GAPC2 (Glyceraldehyde-3-phosphate dehydrogenase GAPC2, cytosolic) in Arabidopsis thaliana

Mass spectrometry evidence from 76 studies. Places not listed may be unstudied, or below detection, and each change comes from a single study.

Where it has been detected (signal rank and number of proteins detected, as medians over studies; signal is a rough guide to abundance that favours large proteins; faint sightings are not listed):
* cultured cells: rank 4 of 3500 (3 studies, 1 to 1000)
* root: rank 7 of 5700 (6 studies, 1 to 170)
* seedling (Arabidopsis thaliana with Actinacidiphila cocklensis): rank 12 of 2400 (1 study)
* seedling (Arabidopsis thaliana with Actinacidiphila bryophytorum): rank 12 of 2400 (1 study)
* seedling: rank 25 of 3800 (17 studies, middle half 10 to 380)
* shoot: rank 29 of 4400 (5 studies, 18 to 1400)
* leaf epidermis: rank 35 of 3700 (1 study)
* rosette: rank 39 of 2500 (5 studies, 16 to 46)
* leaf epidermis (Arabidopsis thaliana with Fusarium graminearum): rank 57 of 3600 (1 study)
* leaf: rank 160 of 2600 (14 studies, middle half 39 to 320)
* dry seed: rank 170 of 2800 (1 study)
* seed: rank 290 of 4600 (2 studies, 19 to 550)
* leaf trichomes: rank 150 of 940 (1 study)
* mature pollen: rank 380 of 3700 (1 study)
* cell suspension culture: rank 480 of 4800 (1 study)
* whole plant: rank 870 of 4600 (5 studies, 4 to 2000)
* embryo: rank 570 of 1900 (1 study)

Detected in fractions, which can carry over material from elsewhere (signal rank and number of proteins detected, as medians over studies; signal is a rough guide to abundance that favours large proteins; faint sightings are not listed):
* cotyledon, soluble fraction: rank 12 of 1800 (1 study)
* leaf, membranes: rank 16 of 2600 (1 study)
* leaf, Golgi apparatus: rank 16 of 730 (1 study)
* hypocotyl, membranes: rank 24 of 910 (1 study)
* leaf, cell wall: rank 90 of 2300 (1 study)
* cultured cells, clathrin-coated vesicles: rank 120 of 3400 (1 study)
* chloroplasts: rank 130 of 3700 (1 study)
* leaf nuclei, nuclear extract: rank 96 of 1600 (1 study)
* leaf, plasmodesmata: rank 31 of 150 (1 study)
* leaf apoplast, apoplastic fluid (Arabidopsis thaliana with Albugo laibachii): rank 130 of 2000 (1 study)
* leaf, lipid droplets: rank 37 of 140 (1 study)
* leaf, chloroplasts: rank 170 of 1400 (1 study)
* cell suspension culture, soluble fraction: rank 350 of 6000 (1 study)
* germinating seed, heat-stable proteome: rank 100 of 490 (1 study)
* leaf apoplast, apoplastic fluid: rank 200 of 1800 (1 study)
* seedling, heat-stable proteome: rank 120 of 650 (1 study)
* seed, polysomes: rank 370 of 5300 (1 study)
* leaf apoplast, apoplastic fluid (Arabidopsis thaliana with Albugo candida): rank 270 of 2000 (1 study)
* hypocotyl, cytosol: rank 340 of 2900 (1 study)
* seed, monosomes: rank 520 of 6300 (1 study)

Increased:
* top1top2 double knockout vs wild type Col-0 [endogenous peptides extracted from leaves of 6-week-old Arabidopsis thaliana plants]: 3.5x (n=3)
* G. diazotrophicus PAL5 volatiles (21 days) vs no volatiles [roots of Arabidopsis thaliana seedlings]: 2x (n=3)
* 72 h vs 48 h after imbibition [seeds of Arabidopsis thaliana Col-0]: 3.2x (n=3)
* Cvi-0 vs Col-0, imbibed seeds, monosomal fraction [seeds of Arabidopsis thaliana accession Cvi-0 vs seeds of Arabidopsis thaliana accession Col-0]: 4.1x (n=3)
* Cvi-0 vs Col-0, imbibed seeds, polysomal fraction [seeds of Arabidopsis thaliana accession Cvi-0 vs seeds of Arabidopsis thaliana accession Col-0]: 1.9x (n=3)
* light-grown vs dark-grown [Arabidopsis thaliana cell suspension cultures]: 1.9x (n=4)

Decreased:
* phosphate vs phosphate-starved [Arabidopsis thaliana suspension cell cultures]: 1.7x (n=4)
* imbibed (48 h) vs after-ripened seeds, monosomal fraction [seeds of Arabidopsis thaliana accession Col-0]: 3.2x (n=3)

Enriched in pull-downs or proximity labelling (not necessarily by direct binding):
* MKK2-TurboID pull-down vs TurboID alone [streptavidin-enriched biotinylated proteins from aerial parts of estradiol-induced transgenic Arabidopsis thaliana plants]: 6.4x (n=3)
* YFP-RH3 pull-down vs untransformed control, Pst DC3000 (HopZ1a) inoculated [anti-GFP pull-downs from leaves of adult Arabidopsis thaliana plants inoculated with Pseudomonas syringae pv. tomato DC3000 (HopZ1a)]: 3x (n=3)